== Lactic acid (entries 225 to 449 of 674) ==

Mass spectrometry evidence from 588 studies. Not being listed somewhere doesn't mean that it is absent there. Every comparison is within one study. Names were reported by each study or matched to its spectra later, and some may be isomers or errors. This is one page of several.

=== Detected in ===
HCC1806 cells (Homo sapiens)	1 study
Hs 578T cells (Homo sapiens)	1 study
SUM159PT cells (Homo sapiens)	1 study
pulmonary artery smooth muscle cells (Homo sapiens)	1 study
MDA-MB-453 cells (Homo sapiens)	1 study
lymphoblastoid cells (Homo sapiens)	1 study
iPSC-derived cardiomyocytes (Homo sapiens)	1 study
lung tumor (Homo sapiens)	1 study
MIA PaCa-2 cells (Homo sapiens)	1 study
iPSC-derived microglia (Homo sapiens)	1 study
red blood cells (Homo sapiens with Plasmodium falciparum)	1 study
monocytes (Homo sapiens)	1 study
vitreous humor (Homo sapiens)	1 study
platelets (Homo sapiens)	1 study
A375-VR cells (Homo sapiens)	1 study
HEK293T cells (Homo sapiens)	1 study
red blood cells (Homo sapiens with Babesia divergens)	1 study
natural killer cells (Homo sapiens)	1 study
IMR-90 cells (Homo sapiens)	1 study
A-498 cells (Homo sapiens)	1 study
UMRC-2 cells (Homo sapiens)	1 study
UMRC-6 cells (Homo sapiens)	1 study
clear cell renal cell carcinoma (Homo sapiens)	1 study
kidney (Homo sapiens)	1 study
right atrium (Homo sapiens)	1 study
cerebral cortex (Homo sapiens)	1 study
lymphoblastoid cell lines (Homo sapiens)	1 study
neural progenitor cells (Homo sapiens)	1 study
iPSC-derived forebrain neurons (Homo sapiens)	1 study
143B cells (Homo sapiens)	1 study
143B cells (Homo sapiens with Saccharomyces cerevisiae)	1 study
MDS-L cells (Homo sapiens)	1 study
SEM cells from CNS (Homo sapiens)	1 study
glioma stem cells (Homo sapiens)	1 study
liver (Macaca fascicularis)	1 study
blood serum (Macaca fascicularis)	1 study
hepatic portal vein serum (Macaca fascicularis)	1 study
blood plasma (Macaca mulatta)	1 study
pupa (Megachile rotundata)	1 study
brain (Mesocricetus auratus)	1 study
cecal contents (Mesocricetus auratus)	1 study
juvenile (Metacarcinus magister)	1 study
cultured cells (Microchloropsis gaditana)	1 study
gut (Mus musculus)	1 study
brown adipocytes (Mus musculus)	1 study
epididymal white adipose tissue (Mus musculus)	1 study
bone marrow (Mus musculus)	1 study
lung fibroblasts (Mus musculus)	1 study
hindbrain (Mus musculus)	1 study
feces (Mus musculus with Bacteroides acidifaciens)	1 study
feces (Mus musculus with Clostridia)	1 study
feces (Mus musculus with Escherichia coli)	1 study
spinal cord (Mus musculus)	1 study
heart left ventricle (Mus musculus)	1 study
cecal contents (Mus musculus with Clostridioides difficile)	1 study
cortical astrocytes (Mus musculus)	1 study
soleus muscle (Mus musculus)	1 study
blood serum (Mus musculus with Pseudomonas aeruginosa)	1 study
tumor interstitial fluid (Mus musculus)	1 study
C2C12 myoblasts (Mus musculus)	1 study
kidney cortex (Mus musculus)	1 study
soft tissue sarcoma (Mus musculus)	1 study
intestinal organoids (Mus musculus)	1 study
cecal contents (Mus musculus with Bacteroides thetaiotaomicron with Clostridium sporogenes with Escherichia coli)	1 study
cecal contents (Mus musculus with Bacteroides thetaiotaomicron with Clostridium sporogenes with Escherichia coli with Clostridioides difficile)	1 study
cecal contents (Mus musculus with Bacteroides thetaiotaomicron with Collinsella aerofaciens with Eubacterium rectale with Parabacteroides distasonis with Edwardsiella tarda)	1 study
cecal contents (Mus musculus with Bacteroides thetaiotaomicron with Collinsella aerofaciens with Eubacterium rectale with Parabacteroides distasonis with Edwardsiella tarda with Clostridium sporogenes)	1 study
cecal contents (Mus musculus with Bacteroides thetaiotaomicron)	1 study
cecal contents (Mus musculus with Anaerostipes sp.)	1 study
cecal contents (Mus musculus with Citrobacter portucalensis)	1 study
feces (Mus musculus with Bacteroides thetaiotaomicron with Collinsella aerofaciens with Eubacterium rectale with Parabacteroides distasonis with Edwardsiella tarda)	1 study
feces (Mus musculus with Bacteroides thetaiotaomicron with Collinsella aerofaciens with Eubacterium rectale with Parabacteroides distasonis with Edwardsiella tarda with Clostridium sporogenes)	1 study
feces (Mus musculus with Anaerostipes sp.)	1 study
feces (Mus musculus with Citrobacter portucalensis)	1 study
blood serum (Mus musculus with Bacteroides thetaiotaomicron with Collinsella aerofaciens with Eubacterium rectale with Parabacteroides distasonis with Edwardsiella tarda)	1 study
blood serum (Mus musculus with Bacteroides thetaiotaomicron with Collinsella aerofaciens with Eubacterium rectale with Parabacteroides distasonis with Edwardsiella tarda with Clostridium sporogenes)	1 study
blood serum (Mus musculus with Bacteroides thetaiotaomicron)	1 study
blood serum (Mus musculus with Clostridium sporogenes)	1 study
blood serum (Mus musculus with Citrobacter portucalensis)	1 study
urine (Mus musculus with Citrobacter portucalensis)	1 study
blood plasma (Mus musculus with Plasmodium chabaudi)	1 study
podocytes (Mus musculus)	1 study
retinal pigment epithelium (Mus musculus)	1 study
macrophages (Mus musculus with Homo sapiens)	1 study
peritoneal macrophages (Mus musculus with Homo sapiens)	1 study
stress erythroid progenitors (Mus musculus)	1 study
duodenum (Mus musculus)	1 study
skeletal muscle (tibialis anterior) (Mus musculus)	1 study
skeletal muscle (upper arm) (Mus musculus)	1 study
4T1 cells (Mus musculus)	1 study
cecum (Mus musculus with Escherichia coli)	1 study
hematopoietic stem and progenitor cells (Mus musculus)	1 study
activated B cells (Mus musculus)	1 study
tumor-infiltrating neutrophils (Mus musculus)	1 study
cecum (Mus musculus with microbial community)	1 study
intestinal epithelial cells (Mus musculus)	1 study
Fh1fl/fl cells (Mus musculus)	1 study
Fh1-/- cells (Mus musculus)	1 study
kidney epithelial cells (Mus musculus)	1 study
subcutaneous adipose tissue (Mus musculus)	1 study
mesenchymal stem cells (Mus musculus)	1 study
alveolar macrophages (Mus musculus)	1 study
tumor-associated myeloid cells (Mus musculus)	1 study
blood CD8+ T cells (Mus musculus)	1 study
spleen and lymph node CD8+ T cells (Mus musculus)	1 study
eye organoids (Mus musculus)	1 study
small intestine contents (Mus musculus with Eggerthella lenta)	1 study
dorsal vagal complex (Mus musculus)	1 study
choroid plexus (Mus musculus)	1 study
peripheral blood mononuclear cells (Mus musculus)	1 study
spleen macrophages (Mus musculus)	1 study
liver macrophages (Mus musculus)	1 study
dorsal root ganglion (Mus musculus)	1 study
cultured kidney cells (Mus musculus)	1 study
fetal brain (Mus musculus)	1 study
fetal heart (Mus musculus)	1 study
fetal liver (Mus musculus)	1 study
placenta (Mus musculus)	1 study
colon contents (Mus musculus)	1 study
HY19636 cells (Mus musculus)	1 study
MEL cells (Mus musculus)	1 study
brainstem (Mus musculus)	1 study
small intestine (Mus musculus)	1 study
embryonic liver (Mus musculus)	1 study
embryonic cerebrospinal fluid (Mus musculus)	1 study
colon mucosa (Mus musculus)	1 study
extraocular muscle (Mus musculus)	1 study
CAR-T cells (Mus musculus)	1 study
CD8 CAR-T cells (Mus musculus)	1 study
bladder (Mus musculus)	1 study
pancreas (Mus musculus)	1 study
thymus (Mus musculus)	1 study
tongue (Mus musculus)	1 study
peritoneal macrophages (Mus musculus with Salmonella enterica)	1 study
white adipose tissue (Mus musculus)	1 study
feces (Mus musculus with Limosilactobacillus reuteri)	1 study
bronchoalveolar lavage fluid (Mus musculus)	1 study
bone marrow-derived macrophages (Mus musculus with Escherichia coli)	1 study
Pfa1 cells (Mus musculus)	1 study
lung tumor-derived cell lines (Mus musculus)	1 study
MPNST cell lines (Mus musculus)	1 study
3T3-L1 cells (Mus musculus)	1 study
natural killer cells (Mus musculus)	1 study
astrocytes (Mus musculus)	1 study
bone marrow-derived macrophages (Mus musculus with Mycobacterium tuberculosis)	1 study
portal vein plasma (Mus musculus)	1 study
small cell lung cancer cells (Mus musculus)	1 study
T cells (Mus musculus)	1 study
cultured cells (Mycobacterium tuberculosis)	1 study
edible part (Olea europaea)	1 study
skeletal muscle (Oryctolagus cuniculus)	1 study
leaf (Oryza sativa)	1 study
grain (Oryza sativa)	1 study
whole plant (Oryza sativa)	1 study
endothelial cells (Ovis aries)	1 study
rumen fluid (Ovis aries)	1 study
leaf (Panicum maximum)	1 study
fruit (Phoenix dactylifera)	1 study
cultured cells (Plasmodium falciparum)	1 study
infected red blood cells (Plasmodium falciparum)	1 study
leaf (Populus tremula x Populus tremuloides)	1 study
cultured cells (Porphyromonas gingivalis)	1 study
fruit (Prunus armeniaca)	1 study
acorn (Quercus ilex)	1 study
leaf (Quercus ilex)	1 study
root (Quercus ilex)	1 study
duodenum (Rattus norvegicus)	1 study
ileum (Rattus norvegicus)	1 study
retina (Rattus norvegicus)	1 study
H9c2 cells (Rattus norvegicus)	1 study
esophageal epithelium (Rattus norvegicus)	1 study
gastrocnemius muscle (Rattus norvegicus)	1 study
kidney (Rattus norvegicus)	1 study
lung (Rattus norvegicus)	1 study
brown adipose tissue (Rattus norvegicus)	1 study
white adipose tissue (Rattus norvegicus)	1 study
cerebrospinal fluid (Rattus norvegicus)	1 study
cerebral cortex (Rattus norvegicus)	1 study
right atrium (Rattus norvegicus)	1 study
cultured cells (Salmonella enterica subsp. enterica serovar Typhimurium)	1 study
adult female worms (Schistosoma mansoni)	1 study
ovary (Solanum lycopersicum)	1 study
blood plasma (Sorex araneus)	1 study
cultured cells (Streptococcus gordonii)	1 study
cultured cells (Streptococcus oralis)	1 study
feces (Sus scrofa)	1 study
jejunum (Sus scrofa)	1 study
kidney perfusate (Sus scrofa)	1 study
urine (Sus scrofa)	1 study
blood plasma (Sus scrofa)	1 study
cultured cells (Synechococcus elongatus)	1 study
root (Thesium chinense)	1 study
haustorium (Thesium chinense)	1 study
cultured cells (Toxoplasma gondii)	1 study
tachyzoites (Toxoplasma gondii)	1 study
flag leaf (Triticum aestivum)	1 study
cultured cells (Trypanosoma brucei brucei)	1 study
wine (Vitis vinifera)	1 study
tadpole (Xenopus tropicalis)	1 study
tail (Xenopus tropicalis)	1 study
whole tadpole (Xenopus tropicalis)	1 study
gut (microbial community with Mus musculus)	1 study
small intestine contents (microbial community with Mus musculus)	1 study
cecal contents (microbial community with Mus musculus)	1 study
stromatolite mat (microbial community)	1 study
dental plaque (microbial community with Homo sapiens)	1 study
cecal microbiota (microbial community)	1 study
feces (microbial community with Canis lupus familiaris)	1 study
cultured cells (microbial community)	1 study
lake water column (microbial community)	1 study

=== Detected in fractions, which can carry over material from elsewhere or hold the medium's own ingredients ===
culture medium (Homo sapiens)	3 studies
skeletal muscle, mitochondrial matrix (Mus musculus)	2 studies
skeletal muscle, extramitochondrial buffer (Mus musculus)	2 studies
HL-1 cells, culture medium (Mus musculus)	2 studies
culture medium (Mus musculus)	2 studies
cultured cells, culture medium (Acinetobacter johnsonii)	1 study
cultured cells, culture medium (Acinetobacter radioresistens)	1 study
leaf, apoplastic fluid (Arabidopsis thaliana)	1 study
cultured cells, culture medium (Eggerthella lenta)	1 study
cultured cells, culture medium (Escherichia coli)	1 study
LNCaP cells, culture medium (Homo sapiens)	1 study
breast milk, fat fraction (Homo sapiens)	1 study
breast milk, skim fraction (Homo sapiens)	1 study
DIPG cells, culture medium (Homo sapiens)	1 study
cardiac fibroblasts, culture medium (Homo sapiens)	1 study